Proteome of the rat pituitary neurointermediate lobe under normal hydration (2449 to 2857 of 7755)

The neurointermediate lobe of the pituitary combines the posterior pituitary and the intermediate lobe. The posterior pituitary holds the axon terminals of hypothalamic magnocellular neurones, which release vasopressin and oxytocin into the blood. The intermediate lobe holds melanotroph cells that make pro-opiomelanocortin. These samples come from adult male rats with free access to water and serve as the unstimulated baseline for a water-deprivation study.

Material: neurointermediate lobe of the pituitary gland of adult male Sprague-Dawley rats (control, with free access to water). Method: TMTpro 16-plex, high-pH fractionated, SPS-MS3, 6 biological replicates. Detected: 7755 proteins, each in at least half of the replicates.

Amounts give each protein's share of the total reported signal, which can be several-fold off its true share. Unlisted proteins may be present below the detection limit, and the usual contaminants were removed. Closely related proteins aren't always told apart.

| Gene | Protein | Share (%) |
| --- | --- | --- |
| Eloc | Elongin-C | 0.012 |
| Adgrl3 | Adhesion G protein-coupled receptor L3 | 0.012 |
| Sort1 | Sortilin | 0.012 |
| Gnb3 | Guanine nucleotide-binding protein G(I)/G(S)/G(T) subunit beta-3 | 0.012 |
| Snph | Syntaphilin | 0.012 |
| Ctcf | CCCTC-binding factor, isoform CRA_a | 0.012 |
| Trappc12 | Trafficking protein particle complex 12 | 0.012 |
| Arfgap2 | ADP-ribosylation factor GTPase-activating protein 2 | 0.012 |
| Nceh1 | Neutral cholesterol ester hydrolase 1 | 0.012 |
| Ssbp1 | Single-stranded DNA-binding protein, mitochondrial | 0.012 |
| Pla2g6 | 85/88 kDa calcium-independent phospholipase A2 | 0.012 |
| Luc7l3 | LUC7-like 3 pre-mRNA-splicing factor | 0.012 |
| Glrx | Glutaredoxin-1 | 0.012 |
| Raly | RALY heterogeneous nuclear ribonucleoprotein | 0.012 |
| Galk2 | N-acetylgalactosamine kinase | 0.012 |
| Usp4 | Ubiquitin carboxyl-terminal hydrolase 4 | 0.012 |
| Gbas | Glioblastoma amplified sequence | 0.012 |
| Ppih | Peptidyl-prolyl cis-trans isomerase | 0.012 |
| Psmd14 | 26S proteasome regulatory subunit RPN11 | 0.012 |
| Erh | Enhancer of rudimentary homolog | 0.012 |
| Dipk1b | Divergent protein kinase domain 1B | 0.012 |
| Mrpl12 | Mitochondrial ribosomal protein L12 | 0.012 |
| Gtpbp1 | GTP-binding protein 1 | 0.012 |
| Ywhab | 14-3-3 protein beta/alpha | 0.012 |
| Stra6 | Receptor for retinol uptake STRA6 | 0.012 |
| Nup62 | Nuclear pore glycoprotein p62 | 0.012 |
| Mtr | Methionine synthase | 0.012 |
| Bag3 | BAG cochaperone 3 | 0.012 |
| Igf1r | Insulin-like growth factor 1 receptor | 0.012 |
| Kcnip4 | Kv channel-interacting protein 4 | 0.012 |
| Rps14 | 40S ribosomal protein S14 | 0.012 |
| Echdc1 | Ethylmalonyl-CoA decarboxylase | 0.012 |
| Cdc73 | Parafibromin | 0.012 |
| Adap1 | Centaurin alpha | 0.012 |
| Cst6 | Cystatin E/M | 0.012 |
| Uqcrfs1 | Cytochrome b-c1 complex subunit Rieske, mitochondrial | 0.012 |
| Wdr48 | USP1-associated factor 1 | 0.012 |
| Vwa5b1 | Uncharacterized protein RGD1308559_predicted | 0.012 |
| Mgat5 | Alpha-1,6-mannosyl-glycoprotein 6-beta-N-acetylglucosaminyltransferase | 0.012 |
| Cstf2 | Cleavage stimulation factor subunit 2 | 0.012 |
| Rasgrp1 | RAS guanyl-releasing protein 1 | 0.012 |
| LOC100909595 | Solute carrier family 2 (Facilitated glucose transporter), member 3 | 0.012 |
| Hmgb3 | Hmgb3 protein | 0.012 |
| Iqcb1 | IQ calmodulin-binding motif containing 1 (Predicted), isoform CRA_a | 0.012 |
| Slc2a13 | Proton myo-inositol cotransporter | 0.012 |
| Rab31 | Ras-related protein Rab-31 | 0.012 |
| Tmem2 | Hyaluronoglucosaminidase | 0.012 |
| Cavin1 | Caveolae-associated protein 1 | 0.012 |
| Cnpy4 | Canopy 4 homolog (Zebrafish) | 0.012 |
| Qk | Qk protein | 0.012 |
| C2cd2l | C2CD2-like | 0.012 |
| Hyi | Putative hydroxypyruvate isomerase | 0.012 |
| Gtpbp10 | Claudin 12 (Predicted) | 0.012 |
| Akap8 | A-kinase anchor protein 8 | 0.012 |
| Vps52 | Vacuolar protein sorting-associated protein 52 homolog | 0.012 |
| Lmcd1 | LIM and cysteine-rich domains 1 | 0.012 |
| Cgref1 | Cell growth regulator with EF hand domain protein 1 | 0.012 |
| Nelfa | Negative elongation factor complex member A | 0.012 |
| Ppil3 | Peptidyl-prolyl cis-trans isomerase-like 3 | 0.011 |
| Atp2b3 | Calcium-transporting ATPase | 0.011 |
| Prrc1 | Protein PRRC1 | 0.011 |
| Tppp | Tubulin polymerization-promoting protein | 0.011 |
| Dhfr | Dihydrofolate reductase | 0.011 |
| Armc9 | LisH domain-containing protein ARMC9 | 0.011 |
| Tenm3 | Teneurin transmembrane protein 3 | 0.011 |
| Atat1 | Alpha-tubulin N-acetyltransferase 1 | 0.011 |
| Enah | ENAH, actin regulator | 0.011 |
| Zdbf2 | Zinc finger, DBF-type-containing 2 | 0.011 |
| Lrrc8a | Volume-regulated anion channel subunit LRRC8A | 0.011 |
| Tpp1 | Tripeptidyl-peptidase 1 | 0.011 |
| Rpl37a | Large ribosomal subunit protein eL43 | 0.011 |
| Sfxn3 | Sideroflexin-3 | 0.011 |
| Crocc | Ciliary rootlet coiled-coil, rootletin | 0.011 |
| Ccbl1 | Cysteine conjugate-beta lyase 1, isoform CRA_a | 0.011 |
| Zbtb20 | Zinc finger and BTB domain containing 20 (Predicted), isoform CRA_b | 0.011 |
| Tenc1 | Tensin 2 | 0.011 |
| Ankib1 | RBR-type E3 ubiquitin transferase | 0.011 |
| Tmem132c | Transmembrane protein 132C | 0.011 |
| Gad2 | Glutamate decarboxylase 2 | 0.011 |
| Katnb1 | Katanin p80 WD40 repeat-containing subunit B1 | 0.011 |
| Rprd1b | Regulation of nuclear pre-mRNA domain-containing 1B | 0.011 |
| LOC102553099 | N-acetyltransferase domain-containing protein | 0.011 |
| Mettl7a | Methyltransferase like 7A, isoform CRA_b | 0.011 |
| Ndufa6 | NADH dehydrogenase [ubiquinone] 1 alpha subcomplex subunit 6 | 0.011 |
| Clic5 | Chloride intracellular channel protein 5 | 0.011 |
| Spryd4 | SPRY domain-containing protein 4 | 0.011 |
| Pkn1 | Serine/threonine-protein kinase N1 | 0.011 |
| Stxbp2 | Syntaxin binding protein 2, isoform CRA_b | 0.011 |
| Pex1 | Peroxin-1 | 0.011 |
| Ppp3ca | Protein phosphatase 3 catalytic subunit alpha | 0.011 |
| Rpia | Ribose-5-phosphate isomerase | 0.011 |
| Chchd3 | Coiled-coil-helix-coiled-coil-helix domain containing 3 (Predicted), isoform CRA_a | 0.011 |
| Gorasp2 | Golgi reassembly-stacking protein 2 | 0.011 |
| Psmd7 | Proteasome (Prosome, macropain) 26S subunit, non-ATPase, 7 (Predicted) | 0.011 |
| Acot13 | Acyl-CoA thioesterase 13 | 0.011 |
| Otud6b | Ubiquitinyl hydrolase 1 | 0.011 |
| Stambp | STAM-binding protein | 0.011 |
| Man1b1 | Endoplasmic reticulum mannosyl-oligosaccharide 1,2-alpha-mannosidase | 0.011 |
| Arf2 | ADP-ribosylation factor 2 | 0.011 |
| Wapal | WAPL cohesin release factor | 0.011 |
| Tcp11l1 | T-complex 11-like 1 | 0.011 |
| Xpc | XPC complex subunit, DNA damage recognition and repair factor | 0.011 |
| Lrrc1 | Leucine-rich repeat-containing 1 | 0.011 |
| Gk | Glycerol kinase | 0.011 |
| Rpl18 | Large ribosomal subunit protein eL18 | 0.011 |
| Sarnp | SAP domain-containing ribonucleoprotein | 0.011 |
| Slc25a22 | Mitochondrial glutamate carrier 1 | 0.011 |
| Golim4 | Golgi integral membrane protein 4 | 0.011 |
| Cpne6 | Copine 6 protein | 0.011 |
| Snx30 | Sorting nexin-30 | 0.011 |
| Arl2 | ADP-ribosylation factor-like protein 2 | 0.011 |
| U2surp | U2 snRNP-associated SURP domain-containing | 0.011 |
| Cavin2 | Caveolae-associated protein 2 | 0.011 |
| Aip | AH receptor-interacting protein | 0.011 |
| Uba7 | E1 ubiquitin-activating enzyme | 0.011 |
| Akap7 | A-kinase anchor protein 7 isoforms delta and gamma | 0.011 |
| Armc1 | Armadillo repeat-containing protein 1 | 0.011 |
| LOC100911750 | Beta-1,4-glucuronyltransferase 1 | 0.011 |
| Vwa5b2 | RGD1564491 (Predicted) | 0.011 |
| Kpna4 | Importin subunit alpha | 0.011 |
| Ahcyl1 | S-adenosylhomocysteine hydrolase-like protein 1 | 0.011 |
| Fat1 | Protocadherin | 0.011 |
| Minpp1 | 2,3-bisphosphoglycerate 3-phosphatase | 0.011 |
| Stx16 | Syntaxin 16 | 0.011 |
| Klhl22 | Kelch-like protein 22 | 0.011 |
| Vav3 | Vav guanine nucleotide exchange factor 3 | 0.011 |
| Emilin1 | Elastin microfibril interfacer 1 | 0.011 |
| Arih1 | RBR-type E3 ubiquitin transferase | 0.011 |
| Stx3 | Syntaxin-3 | 0.011 |
| Hsdl1 | Inactive hydroxysteroid dehydrogenase-like protein 1 | 0.011 |
| Mpdz | Multiple PDZ domain protein | 0.011 |
| Stx18 | Syntaxin-18 | 0.011 |
| Rad21 | RAD21 cohesin complex component | 0.011 |
| Capg | Macrophage-capping protein | 0.011 |
| Ppp2r5e | Serine/threonine-protein phosphatase 2A 56 kDa regulatory subunit | 0.011 |
| Cnpy3 | Cnpy3 protein | 0.011 |
| Npepl1 | Aminopeptidase-like 1 | 0.011 |
| Slc12a7 | Solute carrier family 12 member 7 | 0.011 |
| Cog2 | Component of oligomeric Golgi complex 2 | 0.011 |
| Acsl4 | Long-chain-fatty-acid--CoA ligase 4 | 0.011 |
| Naga | Alpha-N-acetylgalactosaminidase | 0.011 |
| Anapc4 | Anaphase-promoting complex subunit 4 | 0.011 |
| Nadk2 | NAD kinase 2, mitochondrial | 0.011 |
| Plod3 | Multifunctional procollagen lysine hydroxylase and glycosyltransferase LH3 | 0.011 |
| Banf1 | Barrier-to-autointegration factor | 0.011 |
| Chchd6 | MICOS complex subunit Mic25 | 0.011 |
| Camsap3 | Calmodulin-regulated spectrin-associated protein family, member 3 | 0.011 |
| Mrps31 | Small ribosomal subunit protein mS31 | 0.011 |
| Dyrk1a | Dual specificity tyrosine-phosphorylation-regulated kinase 1A | 0.011 |
| Nelfe | Negative elongation factor E | 0.011 |
| Traf3 | TNF receptor-associated factor | 0.011 |
| Rab9b | RAB9B, member RAS oncogene family | 0.011 |
| Nudt9 | ADP-ribose pyrophosphatase, mitochondrial | 0.011 |
| Tollip | Toll-interacting protein | 0.011 |
| Q6P769 | Nucleosome assembly protein 1-like 1 | 0.011 |
| Armt1 | Damage-control phosphatase ARMT1 | 0.011 |
| Papln | Papilin, proteoglycan-like sulfated glycoprotein | 0.011 |
| Dnajb2 | DnaJ heat shock protein family (Hsp40) member B2 | 0.011 |
| Gpx4 | Glutathione peroxidase | 0.011 |
| Phip | Pleckstrin homology domain-interacting protein | 0.011 |
| ATP8 | ATP synthase protein 8 | 0.011 |
| Rps25 | 40S ribosomal protein S25 | 0.011 |
| Opcml | Opioid-binding protein/cell adhesion molecule | 0.011 |
| Tmem163 | Transmembrane protein 163 | 0.011 |
| Vps28 | Vacuolar protein sorting-associated protein 28 homolog | 0.011 |
| Arhgef10l | Rho guanine nucleotide exchange factor 10-like | 0.011 |
| Adprh | ADP-ribosylhydrolase ARH1 | 0.011 |
| Fam91a1 | Fam91a1 protein | 0.011 |
| RGD1563349 | Similar to RIKEN cDNA 9330182L06 | 0.011 |
| Eif2b2 | Translation initiation factor eIF-2B subunit beta | 0.011 |
| Ttc21b | Tetratricopeptide repeat domain 21B | 0.011 |
| Setd3 | Actin-histidine N-methyltransferase | 0.011 |
| Fry | Furry-like protein | 0.011 |
| Smarce1 | SWI/SNF-related matrix-associated actin-dependent regulator of chromatin subfamily E member 1 | 0.011 |
| Lman2l | Lectin, mannose-binding 2-like | 0.011 |
| Rbm10 | RNA binding motif protein 10, isoform CRA_a | 0.011 |
| Stat6 | Signal transducer and activator of transcription | 0.011 |
| Coasy | Coenzyme A synthase | 0.011 |
| Acot11 | Acyl-CoA thioesterase 11 | 0.011 |
| Abraxas2 | Abraxas 2, BRISC complex subunit | 0.011 |
| Sun1 | Sad1 and UNC84 domain-containing 1 | 0.011 |
| Atxn2 | Ataxin 2 | 0.011 |
| Tpt1 | Translationally-controlled tumor protein | 0.011 |
| Mrpl37 | Large ribosomal subunit protein mL37 | 0.011 |
| Ints3 | Integrator complex subunit 3 | 0.011 |
| Sun2 | Sad1 and UNC84 domain-containing 2 | 0.011 |
| Atg16l1 | Autophagy-related 16-like 1 | 0.011 |
| Dzip3 | RING-type E3 ubiquitin transferase | 0.011 |
| Msto1 | Protein misato homolog 1 | 0.011 |
| Ube4a | Ubiquitin conjugation factor E4 A | 0.011 |
| Gstm4 | Glutathione S-transferase Mu 4 | 0.011 |
| Nipbl | Nipped-B protein | 0.011 |
| Prmt5 | Protein arginine N-methyltransferase 5 | 0.011 |
| Tceb3 | Elongin-A | 0.011 |
| Dlgap4 | Disks large-associated protein 4 | 0.011 |
| Pdxp | Chronophin | 0.011 |
| Fam45a | DENN domain-containing 10 | 0.011 |
| Pde4dip | Myomegalin | 0.011 |
| Upf2 | UPF2, regulator of nonsense mediated mRNA decay | 0.011 |
| Cdkn1b | Cyclin-dependent kinase inhibitor 1B | 0.011 |
| Srm | Spermidine synthase | 0.011 |
| Rab2a | Ras-related protein Rab-2A | 0.011 |
| Lpp | Lipoma-preferred partner homolog | 0.011 |
| RGD1307830 | Protein odr-4 homolog | 0.011 |
| Pofut1 | GDP-fucose protein O-fucosyltransferase 1 | 0.011 |
| Bag2 | Bag2 protein | 0.011 |
| Pip4k2c | Phosphatidylinositol 5-phosphate 4-kinase type-2 gamma | 0.011 |
| Npl | N-acetylneuraminate lyase | 0.011 |
| Thumpd3 | Similar to THUMP domain containing 3 (Predicted), isoform CRA_a | 0.011 |
| Tbc1d13 | TBC1 domain family, member 13 | 0.011 |
| Mrpl9 | Large ribosomal subunit protein bL9m | 0.011 |
| Slc4a10 | Anion exchange protein | 0.011 |
| Sorl1 | Sortilin-related receptor | 0.011 |
| Uchl3 | Ubiquitin carboxyl-terminal hydrolase isozyme L3 | 0.011 |
| Xxylt1 | Xyloside xylosyltransferase 1 | 0.011 |
| Vrk1 | VRK serine/threonine kinase 1 | 0.011 |
| Tbl1x | Transducin (Beta)-like 1 X-linked (Predicted) | 0.011 |
| Tpmt | Thiopurine S-methyltransferase | 0.011 |
| Ap4e1 | AP-4 complex subunit epsilon | 0.011 |
| LOC103689954 | Ectonucleoside triphosphate diphosphohydrolase 1 | 0.011 |
| Dgke | Diacylglycerol kinase | 0.011 |
| Gnptg | Gnptg protein | 0.011 |
| Pfdn1 | Prefoldin 1 (Predicted) | 0.011 |
| Mcu | Calcium uniporter protein | 0.011 |
| Avl9 | AVL9 cell migration-associated | 0.011 |
| Las1l | LAS1-like, ribosome biogenesis factor | 0.011 |
| Ndufb5 | Complex I-SGDH | 0.011 |
| Rdh11 | NADP-retinol dehydrogenase | 0.011 |
| Rbm4 | RCG48334, isoform CRA_b | 0.011 |
| Abcb6 | ATP-binding cassette sub-family B member 6 | 0.011 |
| Grip1 | Glutamate receptor-interacting protein 1 | 0.011 |
| Dcaf1 | DDB1 and CUL4-associated factor 1 | 0.011 |
| Stoml2 | Stomatin-like protein 2, mitochondrial | 0.011 |
| Pin1 | Peptidyl-prolyl cis-trans isomerase | 0.011 |
| Camsap2 | Calmodulin-regulated spectrin-associated protein 2 | 0.011 |
| Pald1 | Phosphatase domain-containing, paladin 1 | 0.011 |
| Osbpl6 | Oxysterol-binding protein | 0.011 |
| Pcbd1 | Pterin-4-alpha-carbinolamine dehydratase | 0.011 |
| Hint1 | Adenosine 5'-monophosphoramidase HINT1 | 0.011 |
| Alyref | Aly/REF export factor | 0.011 |
| Arpc5 | Actin-related protein 2/3 complex subunit 5 | 0.011 |
| Tbc1d15 | TBC1 domain family, member 15 | 0.011 |
| Ctr9 | CTR9 homolog, Paf1/RNA polymerase II complex component | 0.011 |
| Enoph1 | Enolase-phosphatase E1 | 0.011 |
| Cab39l | Calcium-binding protein 39-like | 0.011 |
| Ppp1r10 | MHC class I region proline-rich protein CAT53 | 0.011 |
| Numb | Numb | 0.011 |
| Cfap300 | Cilia- and flagella-associated protein 300 | 0.011 |
| Prrc2b | Proline-rich coiled-coil 2B | 0.011 |
| Abcd3 | ATP-binding cassette sub-family D member 3 | 0.011 |
| Yipf3 | Protein YIPF3 | 0.011 |
| Lrch1 | Leucine-rich repeats and calponin homology domain-containing 1 | 0.011 |
| Thsd7b | Thrombospondin type 1 domain-containing 7B | 0.011 |
| Ndrg3 | Protein NDRG3 | 0.011 |
| Bicd1 | BICD cargo adaptor 1 | 0.011 |
| Ncam2 | Neural cell adhesion molecule 2 | 0.011 |
| Ncln | Nicalin | 0.011 |
| Vtn | Vitronectin | 0.011 |
| Map3k5 | Mitogen-activated protein kinase kinase kinase | 0.011 |
| Magohb | Mago homolog B, exon junction complex subunit | 0.011 |
| Akt3 | Non-specific serine/threonine protein kinase | 0.011 |
| Eif1 | Eukaryotic translation initiation factor 1 | 0.011 |
| Crip2 | Cysteine-rich protein 2 | 0.011 |
| Bcas2 | Pre-mRNA-splicing factor SPF27 | 0.011 |
| Cux1 | Homeobox protein cut-like 1 | 0.011 |
| Usp35 | Ubiquitin-specific peptidase 35 | 0.011 |
| Fstl1 | Follistatin-related protein 1 | 0.011 |
| Ptprz1 | Receptor-type tyrosine-protein phosphatase zeta | 0.011 |
| Cadm2 | Cell adhesion molecule 2 | 0.011 |
| Fndc3c1 | Fibronectin type III domain-containing 3C1 | 0.01 |
| Heatr1 | HEAT repeat-containing protein 1 | 0.01 |
| Apoo | MICOS complex subunit | 0.01 |
| Lgals3 | Galectin | 0.01 |
| Fam160b1 | Family with sequence similarity 160, member B1 | 0.01 |
| Pbdc1 | Polysaccharide biosynthesis domain-containing 1 | 0.01 |
| Wbp11 | WW domain-binding protein 11 | 0.01 |
| Tra2b | Transformer-2 protein homolog beta | 0.01 |
| Mark2 | Serine/threonine-protein kinase MARK2 | 0.01 |
| Erbb4 | Receptor tyrosine-protein kinase erbB-4 | 0.01 |
| Tmlhe | Trimethyllysine dioxygenase, mitochondrial | 0.01 |
| Tbk1 | Similar to TANK-binding kinase 1 | 0.01 |
| Ncbp1 | Nuclear cap-binding protein subunit 1 | 0.01 |
| Ecm1 | Extracellular matrix protein 1 | 0.01 |
| Cd99l2 | CD99 antigen-like protein 2 | 0.01 |
| Smpd3 | Sphingomyelin phosphodiesterase | 0.01 |
| Eif3k | Eukaryotic translation initiation factor 3 subunit K | 0.01 |
| Ntm | Neurotrimin | 0.01 |
| Mcf2l | Guanine nucleotide exchange factor DBS | 0.01 |
| Cops7a | COP9 signalosome subunit 7A | 0.01 |
| Cpq | Carboxypeptidase Q | 0.01 |
| Prkacb | cAMP-dependent protein kinase catalytic subunit beta | 0.01 |
| Nqo1 | NAD(P)H dehydrogenase [quinone] 1 | 0.01 |
| Agpat4 | 1-acyl-sn-glycerol-3-phosphate acyltransferase delta | 0.01 |
| Bckdhb | 2-oxoisovalerate dehydrogenase subunit beta, mitochondrial | 0.01 |
| Bag4 | BAG cochaperone 4 | 0.01 |
| Ttc38 | Tetratricopeptide repeat protein 38 | 0.01 |
| Ppp4r1 | Serine/threonine-protein phosphatase 4 regulatory subunit 1 | 0.01 |
| Bloc1s1 | Biogenesis of lysosome-related organelles complex 1 subunit 1 | 0.01 |
| Col4a1 | Collagen type IV alpha 1 chain | 0.01 |
| Xab2 | Pre-mRNA-splicing factor SYF1 | 0.01 |
| Gpc1 | Glypican-1 | 0.01 |
| Stxbp5l | Syntaxin-binding protein 5-like | 0.01 |
| Lysmd1 | LysM and putative peptidoglycan-binding domain-containing protein 1 | 0.01 |
| Sirt2 | NAD-dependent protein deacetylase | 0.01 |
| Lrrfip1 | Leucine-rich repeat flightless-interacting protein 1 | 0.01 |
| Ccdc6 | Coiled-coil domain-containing 6 | 0.01 |
| Wdr91 | WD repeat-containing protein 91 | 0.01 |
| Rab27b | Ras-related protein Rab-27B | 0.01 |
| Eci2 | Enoyl-CoA delta isomerase 2 | 0.01 |
| Ctnnal1 | Catenin (Cadherin associated protein), alpha-like 1 (Predicted) | 0.01 |
| Armc10 | Armadillo repeat-containing protein 10 | 0.01 |
| Edf1 | Endothelial differentiation-related factor 1 | 0.01 |
| Ndufa8 | NADH dehydrogenase [ubiquinone] 1 alpha subcomplex subunit 8 | 0.01 |
| RGD1311703 | Small acidic protein | 0.01 |
| Vwa8 | von Willebrand factor A domain-containing 8 | 0.01 |
| Osbpl1a | Oxysterol-binding protein-related protein 1 | 0.01 |
| Ganc | Glucosidase, alpha | 0.01 |
| Ccdc88a | Coiled coil domain-containing 88A | 0.01 |
| Stx12 | Syntaxin-12 | 0.01 |
| Rala | Ras-related protein Ral-A | 0.01 |
| Rprd1a | Regulation of nuclear pre-mRNA domain-containing 1A | 0.01 |
| Myg1 | MYG1 exonuclease | 0.01 |
| Fam98b | Family with sequence similarity 98, member B | 0.01 |
| Rnf114 | E3 ubiquitin-protein ligase RNF114 | 0.01 |
| Atg2b | Autophagy related 2B | 0.01 |
| Trip10 | Cdc42-interacting protein 4 | 0.01 |
| Ankrd13d | Ankyrin repeat domain 13 family, member D (Predicted) | 0.01 |
| Ctsc | Dipeptidyl peptidase 1 | 0.01 |
| Isca1 | Iron-sulfur cluster assembly 1 homolog, mitochondrial | 0.01 |
| Iscu | Iron-sulfur cluster assembly enzyme | 0.01 |
| Zfp259 | Similar to zinc finger protein (Predicted) | 0.01 |
| Eif1ax | Eukaryotic translation initiation factor 4C | 0.01 |
| Ash2l | ASH2-like histone lysine methyltransferase complex subunit | 0.01 |
| Ict1 | Mitochondrial ribosomal protein L58 | 0.01 |
| F9 | Coagulation factor IX | 0.01 |
| Limk1 | LIM domain kinase 1 | 0.01 |
| Fuca1 | Alpha-L-fucosidase | 0.01 |
| P4ha1 | Prolyl 4-hydroxylase subunit alpha-1 | 0.01 |
| Man2b1 | Alpha-mannosidase | 0.01 |
| Sv2b | Synaptic vesicle glycoprotein 2B | 0.01 |
| Oxnad1 | Oxidoreductase NAD-binding domain containing 1 (Predicted), isoform CRA_b | 0.01 |
| N4bp1 | Nedd4-binding protein 1 | 0.01 |
| Fnta | Farnesyltransferase, CAAX box, alpha | 0.01 |
| Zfp483 | Zinc finger protein 483 | 0.01 |
| Hook3 |  | 0.01 |
| Eif3g | Eukaryotic translation initiation factor 3 subunit G | 0.01 |
| Rab24 | Max dimerization protein 3 | 0.01 |
| Scaf8 | SR-related and CTD-associated factor 8 | 0.01 |
| Bbs7 | Bardet-Biedl syndrome 7 protein homolog | 0.01 |
| Nucks1 | Nuclear ubiquitous casein and cyclin-dependent kinase substrate 1 | 0.01 |
| Dpf2 | D4, zinc and double PHD fingers family 2 (Predicted) | 0.01 |
| Ranbp1 | RAN-binding protein 1 | 0.01 |
| Rab34 | Ras-related protein Rab-34 | 0.01 |
| Zc3h11a | Zinc finger CCCH-type-containing 11A | 0.01 |
| Fryl | FRY-like transcription coactivator | 0.01 |
| LOC100360205 | Uncharacterized protein | 0.01 |
| Tapbpl | TAP binding protein-like (Predicted) | 0.01 |
| Osgep | tRNA N6-adenosine threonylcarbamoyltransferase | 0.01 |
| Mms19l | MMS19 nucleotide excision repair protein | 0.01 |
| Manf | Mesencephalic astrocyte-derived neurotrophic factor | 0.01 |
| Prl | Prolactin | 0.01 |
| Adam9 | ADAM9 | 0.01 |
| Ralb | Ras-related protein Ral-B | 0.01 |
| Ccdc50 | Coiled-coil domain-containing protein 50 | 0.01 |
| Kdm1a | Lysine-specific histone demethylase | 0.01 |
| Igfbp7 | Insulin-like growth factor binding protein 7, isoform CRA_b | 0.01 |
| Chmp3 | Charged multivesicular body protein 3 | 0.01 |
| Brcc3 | Lys-63-specific deubiquitinase BRCC36 | 0.01 |
| Nudt16 | Nudix (Nucleoside diphosphate linked moiety X)-type motif 16 (Predicted), isoform CRA_a | 0.01 |
| Dnajc11 | DnaJ (Hsp40) homolog, subfamily C, member 11 | 0.01 |
| Hagh | Hydroxyacyl glutathione hydrolase | 0.01 |
| Atl2 | Atlastin GTPase 2 | 0.01 |
| Serpina6 | Corticosteroid-binding globulin | 0.01 |
| Pum1 | Pumilio RNA-binding family member 1 | 0.01 |
| RGD1563325 | RGD1563325 protein | 0.01 |
| Crnkl1 | Crooked neck-like protein 1 | 0.01 |
| Pabpn1 | Poly(A) binding protein, nuclear 1, isoform CRA_a | 0.01 |
| Strn3 | Striatin-3 | 0.01 |
| Ssr1 | Signal sequence receptor subunit alpha | 0.01 |
| LOC100910655 | Paralemmin 2 | 0.01 |
| LOC100912481 | RNA-binding protein EWS-like | 0.01 |
| Hhip | Hedgehog-interacting protein | 0.01 |
| Srpk2 | SRSF protein kinase 2 | 0.01 |
| Faf2 | FAS-associated factor 2 | 0.01 |
| Adam22 | ADAM metallopeptidase domain 22 | 0.01 |
| Plcd1 | 1-phosphatidylinositol 4,5-bisphosphate phosphodiesterase delta-1 | 0.0099 |
| RGD1310429 | Similar to Protein Njmu-R1 | 0.0099 |
| Ddi2 | DNA damage-inducible 1 homolog 2 | 0.0099 |
| Yes1 | Tyrosine-protein kinase | 0.0099 |
| Rnf123 | E3 ubiquitin-protein ligase RNF123 | 0.0099 |
| Osbpl10 | Oxysterol-binding protein | 0.0099 |
| LOC681825 | Prefoldin subunit 3 | 0.0099 |
| Dut | Deoxyuridine 5'-triphosphate nucleotidohydrolase | 0.0099 |
| Prkar2b | cAMP-dependent protein kinase type II-beta regulatory subunit | 0.0099 |
| Ambp | Protein AMBP | 0.0099 |
| Dtna | Dystrobrevin | 0.0099 |
| Trappc5 | Trafficking protein particle complex subunit 5 | 0.0099 |
| Rabgef1 | RAB guanine nucleotide exchange factor (GEF) 1 (Predicted), isoform CRA_a | 0.0099 |
| Plbd2 | Putative phospholipase B-like 2 | 0.0099 |
| Mmrn2 | Multimerin 2 | 0.0099 |
| Pals1 | Protein PALS1 | 0.0099 |
| Gatad2b | GATA zinc finger domain-containing 2B | 0.0099 |
| Trappc4 | Trafficking protein particle complex subunit | 0.0099 |
| Rae1 | mRNA export factor | 0.0099 |
| Ubac1 | Ubiquitin-associated domain-containing protein 1 | 0.0099 |
| Cpsf1 | Cleavage and polyadenylation-specific factor 1 | 0.0099 |
| Cacnb3 | Voltage-dependent L-type calcium channel subunit beta-3 | 0.0099 |
| Gclm | Glutamate--cysteine ligase regulatory subunit | 0.0099 |
| Pde4d | 3',5'-cyclic-AMP phosphodiesterase 4D | 0.0099 |